Drosophila melanogaster GH05836p (Dmel\CG10139)

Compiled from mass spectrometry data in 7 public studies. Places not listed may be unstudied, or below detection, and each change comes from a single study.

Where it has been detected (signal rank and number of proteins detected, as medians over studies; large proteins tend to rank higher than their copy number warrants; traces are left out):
prepupa | no. 3900 of 6900 (1 study)

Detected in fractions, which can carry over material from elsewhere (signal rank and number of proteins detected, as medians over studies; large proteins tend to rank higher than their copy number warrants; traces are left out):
embryo, nuclear matrix | no. 76 of 1300 (1 study)
L2-4 cells, final pellet | no. 390 of 3300 (1 study)

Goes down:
dissected guts of adult female Drosophila melanogaster | P. entomophila infection (16 h) vs uninfected | 2.3× (n=5)

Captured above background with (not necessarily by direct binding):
DNA pull-downs of in vitro assembled chromatin from Drosophila melanogaster embryo extract incubated with adult head nuclear extract | meta-loop anchor L34_A39 DNA vs control DNA pull-down | 2.2× (n=3)
DNA pull-downs of in vitro assembled chromatin from Drosophila melanogaster embryo extract incubated with adult head nuclear extract | meta-loop anchor L24_A28 DNA vs control DNA pull-down | 9.4× (n=3)
DNA pull-downs of in vitro assembled chromatin from Drosophila melanogaster embryo extract incubated with adult head nuclear extract | meta-loop anchor L24_A32 DNA vs control DNA pull-down | 8.2× (n=3)
nuclear extracts of Drosophila S2 cells | hangover-GFP anti-GFP IP vs untagged control anti-GFP IP | 5.3× (n=3)
anti-HA pull-downs from wing imaginal discs of third-instar Drosophila melanogaster larvae | SmD3::HA pull-down vs no-tag control | 7.2× (n=4)